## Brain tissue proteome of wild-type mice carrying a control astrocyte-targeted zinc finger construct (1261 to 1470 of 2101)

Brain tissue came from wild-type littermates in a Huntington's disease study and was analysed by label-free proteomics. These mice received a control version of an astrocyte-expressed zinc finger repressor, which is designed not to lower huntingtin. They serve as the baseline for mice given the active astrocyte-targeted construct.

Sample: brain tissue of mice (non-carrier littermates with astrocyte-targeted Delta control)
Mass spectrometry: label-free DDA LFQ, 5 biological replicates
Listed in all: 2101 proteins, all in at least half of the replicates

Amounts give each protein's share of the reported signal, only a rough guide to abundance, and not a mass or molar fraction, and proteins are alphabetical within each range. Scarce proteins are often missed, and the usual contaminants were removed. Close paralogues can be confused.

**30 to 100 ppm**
Acyl-CoA-binding domain-containing protein 6 (Acbd6); Disintegrin and metalloproteinase domain-containing protein 23 (Adam23); Adhesion G protein-coupled receptor L3 (Adgrl3); Adenosine kinase (Adk); Adenylosuccinate synthetase isozyme 2 (Adss2); Arf-GAP domain and FG repeat-containing protein 1 (Agfg1); Arf-GAP domain and FG repeat-containing protein 2 (Agfg2); Apoptosis-inducing factor 1, mitochondrial (Aifm1); Aminoacyl tRNA synthase complex-interacting multifunctional protein 1 (Aimp1); Adenylate kinase isoenzyme 5 (Ak5); AP-3 complex subunit beta-2 (Ap3b2); Rho GTPase-activating protein 32 (Arhgap32); Rho GTPase-activating protein 44 (Arhgap44); Rho guanine nucleotide exchange factor 2 (Arhgef2); ADP-ribosylation factor-like protein 3 (Arl3); ADP-ribosylation factor-like protein 8A (Arl8a); Actin-related protein 2/3 complex subunit 5 (Arpc5); Bifunctional purine biosynthesis protein ATIC (Atic); Atlastin-1 (Atl1); Plasma membrane calcium-transporting ATPase 4 (Atp2b4).
Branched-chain-amino-acid aminotransferase, cytosolic (Bcat1); Calcium/calmodulin-dependent protein kinase type 1D (Camk1d); Calcium/calmodulin-dependent protein kinase kinase 2 (Camkk2); F-actin-capping protein subunit alpha-1 (Capza1); Chromobox protein homolog 3 (Cbx3); Chromobox protein homolog 5 (Cbx5); Coiled-coil domain-containing protein 43 (Ccdc43); Coiled-coil domain-containing protein 85A (Ccdc85a); Girdin (Ccdc88a); Hsp90 co-chaperone Cdc37 (Cdc37); Serine/threonine-protein kinase MRCK alpha (Cdc42bpa); Serine/threonine-protein kinase MRCK beta (Cdc42bpb); Cell division cycle 5-like protein (Cdc5l); Charged multivesicular body protein 1B2 (Chmp1b2); Protein canopy homolog 3 (Cnpy3); Contactin-2 (Cntn2); COP9 signalosome complex subunit 2 (Cops2); Catenin delta-2 (Ctnnd2); Cytochrome b5 type B (Cyb5b); CYFIP-related Rac1 interactor A (Cyria).
Serine/threonine-protein kinase DCLK2 (Dclk2); m7GpppX diphosphatase (Dcps); Dynactin subunit 4 (Dctn4); ATP-dependent RNA helicase DDX42 (Ddx42); GTP-binding protein Di-Ras2 (Diras2); DnaJ homolog subfamily B member 4 (Dnajb4); DnaJ homolog subfamily B member 6 (Dnajb6); Zinc finger protein neuro-d4 (Dpf1); Early endosome antigen 1 (Eea1); Eukaryotic translation initiation factor 1 (Eif1); Eukaryotic translation initiation factor 2 subunit 1 (Eif2s1); Eukaryotic translation initiation factor 2 subunit 2 (Eif2s2); Eukaryotic translation initiation factor 3 subunit D (Eif3d); EARP and GARP complex-interacting protein 1 (Eipr1); Protein enabled homolog (Enah); Enolase-phosphatase E1 (Enoph1); Glycerophosphocholine cholinephosphodiesterase ENPP6 (Enpp6); Bifunctional glutamate/proline--tRNA ligase (Eprs1); Endoplasmic reticulum resident protein 29 (Erp29); Nuclease EXOG, mitochondrial (Exog).
Fatty acid-binding protein, brain (Fabp7); Phenylalanine--tRNA ligase alpha subunit (Farsa); F-box/LRR-repeat protein 16 (Fbxl16); Ferrochelatase, mitochondrial (Fech); Fermitin family homolog 2 (Fermt2); Bis(5'-adenosyl)-triphosphatase (Fhit); Flotillin-1 (Flot1); Formin-binding protein 1-like (Fnbp1l); RNA-binding protein FXR2 (Fxr2); Gamma-aminobutyric acid receptor-associated protein-like 2 (Gabarapl2); Large ribosomal subunit protein mL64 (Gadd45gip1); Trifunctional purine biosynthetic protein adenosine-3 (Gart); ATPase GET3 (Get3); Gap junction alpha-1 protein (Gja1); Glutaredoxin-related protein 5, mitochondrial (Glrx5); Guanine nucleotide-binding protein-like 1 (Gnl1); Alanine aminotransferase 1 (Gpt); Phospholipid hydroperoxide glutathione peroxidase GPX4 (Gpx4); Glutamate receptor ionotropic, NMDA 2B (Grin2b); Glycogen synthase kinase-3 alpha (Gsk3a).
Glutathione S-transferase Mu 5 (Gstm5); Histone H1.2 (H1-2); Hepatoma-derived growth factor-related protein 3 (Hdgfl3); High mobility group protein B2 (Hmgb2); Heterogeneous nuclear ribonucleoprotein D-like (Hnrnpdl); (3R)-3-hydroxyacyl-CoA dehydrogenase (Hsd17b8); Interleukin enhancer-binding factor 3 (Ilf3); Inosine-5'-monophosphate dehydrogenase 2 (Impdh2); IST1 homolog (Ist1); Inositol-trisphosphate 3-kinase A (Itpka); BTB/POZ domain-containing protein KCTD12 (Kctd12); Kinesin-like protein KIF3A (Kif3a); Kinectin (Ktn1); Galectin-related protein (Lgalsl); Lon protease homolog, mitochondrial (Lonp1); Putative RNA-binding protein Luc7-like 1 (Luc7l); Acyl-protein thioesterase 2 (Lypla2); Core histone macro-H2A.1 (Macroh2a1); MAP6 domain-containing protein 1 (Map6d1); Mitogen-activated protein kinase 10 (Mapk10).
Serine/threonine-protein kinase MARK2 (Mark2); Microtubule-associated serine/threonine-protein kinase 3 (Mast3); Methionine adenosyltransferase 2 subunit beta (Mat2b); Calcium uniporter protein, mitochondrial (Mcu); Methionine aminopeptidase 2 (Metap2); Monoglyceride lipase (Mgll); Large ribosomal subunit protein mL40 (Mrpl40); Moesin (Msn); Mitochondrial fission regulator 1-like (Mtfr1l); Myeloid-derived growth factor (Mydgf); Myosin-11 (Myh11); Nascent polypeptide-associated complex subunit alpha, muscle-specific form (Naca); Asparagine--tRNA ligase, cytoplasmic (Nars1); NCK-interacting protein with SH3 domain (Nckipsd); Nuclear receptor coactivator 5 (Ncoa5); NADH dehydrogenase [ubiquinone] 1 alpha subcomplex assembly factor 2 (Ndufaf2); N-terminal EF-hand calcium-binding protein 1 (Necab1); Na(+)/H(+) exchange regulatory cofactor NHE-RF1 (Nherf1); NHS-like protein 2 (Nhsl2); ADP-ribose pyrophosphatase, mitochondrial (Nudt9).
OCIA domain-containing protein 1 (Ociad1); OCIA domain-containing protein 2 (Ociad2); Serine/threonine-protein kinase PAK 2 (Pak2); Serine/threonine-protein kinase PAK 3 (Pak3); Programmed cell death 6-interacting protein (Pdcd6ip); PDZ and LIM domain protein 5 (Pdlim5); [Pyruvate dehydrogenase [acetyl-transferring]]-phosphatase 1, mitochondrial (Pdp1); Phosphatidylinositol 5-phosphate 4-kinase type-2 gamma (Pip4k2c); PITH domain-containing protein 1 (Pithd1); Inactive phospholipase C-like protein 1 (Plcl1); 5'-3' exonuclease PLD3 (Pld3); Pleiotropic regulator 1 (Plrg1); Phosphomannomutase 1 (Pmm1); Purine nucleoside phosphorylase (Pnp); Liprin-alpha-2 (Ppfia2); Peptidyl-prolyl cis-trans isomerase B (Ppib); Protein phosphatase 1 regulatory subunit 12B (Ppp1r12b); Prickle-like protein 2 (Prickle2); cAMP-dependent protein kinase type I-alpha regulatory subunit (Prkar1a); cAMP-dependent protein kinase type I-beta regulatory subunit (Prkar1b).
Pre-mRNA-processing factor 19 (Prpf19); Pre-mRNA-processing factor 40 homolog A (Prpf40a); Phosphoribosyl pyrophosphate synthase-associated protein 2 (Prpsap2); 26S proteasome non-ATPase regulatory subunit 14 (Psmd14); Receptor-type tyrosine-protein phosphatase delta (Ptprd); Pyrroline-5-carboxylate reductase 3 (Pycr3); Ras-related protein Rab-7a (Rab7a); Rap1 GTPase-activating protein 2 (Rap1gap2); RAS guanyl-releasing protein 2 (Rasgrp2); Serine hydrolase RBBP9 (Rbbp9); RNA-binding protein 3 (Rbm3); E3 ubiquitin-protein ligase RBX1 (Rbx1); Regulator of G-protein signaling 14 (Rgs14); RIMS-binding protein 2 (Rimbp2); Large ribosomal subunit protein eL24 (Rpl24); Large ribosomal subunit protein P2 (Rplp2); Small ribosomal subunit protein uS5 (Rps2); Small ribosomal subunit protein eS24 (Rps24); Small ribosomal subunit protein uS7 (Rps5); Ribosome-binding protein 1 (Rrbp1).
U4/U6.U5 tri-snRNP-associated protein 1 (Sart1); Ribosome maturation protein SBDS (Sbds); Stromal cell-derived factor 2 (Sdf2); Protein transport protein Sec31A (Sec31a); Sideroflexin-5 (Sfxn5); Shiftless antiviral inhibitor of ribosomal frameshifting protein homolog (Shfl); Serine/threonine-protein kinase SIK3 (Sik3); Solute carrier family 2, facilitated glucose transporter member 1 (Slc2a1); Sodium-dependent neutral amino acid transporter SLC6A17 (Slc6a17); Sodium/calcium exchanger 1 (Slc8a1); SWI/SNF complex subunit SMARCC2 (Smarcc2); Structural maintenance of chromosomes protein 1A (Smc1a); Sphingomyelin phosphodiesterase 3 (Smpd3); Staphylococcal nuclease domain-containing protein 1 (Snd1); Sorting nexin-1 (Snx1); Sorting nexin-2 (Snx2); Sorting nexin-27 (Snx27); Sorbitol dehydrogenase (Sord); Spartin (Spart); Testican-2 (Spock2).
Sequestosome-1 (Sqstm1); Spermidine synthase (Srm); Striatin-3 (Strn3); Syntaxin-binding protein 5 (Stxbp5); Succinate--CoA ligase [GDP-forming] subunit beta, mitochondrial (Suclg2); Threonine--tRNA ligase 1, cytoplasmic (Tars1); Transcription elongation regulator 1 (Tcerg1); Tectonin beta-propeller repeat-containing protein 1 (Tecpr1); Thimet oligopeptidase (Thop1); Mitochondrial import inner membrane translocase subunit TIM44 (Timm44); Protein disulfide-isomerase TMX3 (Tmx3); Traf2 and NCK-interacting protein kinase (Tnik); Toll-interacting protein (Tollip); DNA topoisomerase 1 (Top1); E3 ubiquitin-protein ligase TRIM9 (Trim9); Translin-associated protein X (Tsnax); Pre-rRNA-processing protein TSR2 homolog (Tsr2); Twinfilin-1 (Twf1); NEDD8-conjugating enzyme Ubc12 (Ube2m); Nucleolar transcription factor 1 (Ubtf).
Regulator of nonsense transcripts 1 (Upf1); Ubiquitin carboxyl-terminal hydrolase 14 (Usp14); Vacuolar protein sorting-associated protein 28 homolog (Vps28); Vacuolar protein sorting-associated protein VTA1 homolog (Vta1); WASH complex subunit 2 (Washc2); Tyrosine--tRNA ligase, cytoplasmic (Yars1); Synaptobrevin homolog YKT6 (Ykt6); Zinc finger CCCH domain-containing protein 15 (Zc3h15); Zinc finger CCCH domain-containing protein 18 (Zc3h18); DBIRD complex subunit ZNF326 (Znf326).